I79_021472, Cullin-3 in Cricetulus griseus

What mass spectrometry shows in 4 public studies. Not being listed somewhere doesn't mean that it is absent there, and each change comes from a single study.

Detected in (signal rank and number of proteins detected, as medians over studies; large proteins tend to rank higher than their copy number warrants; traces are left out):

V79 cells [rank 1300 of 2200 (1 study)]
CHO-K1 cells [rank 2000 of 4400 (3 studies, 1900 to 2200)]
CHO-K1GS cells [rank 2600 of 4700 (1 study)]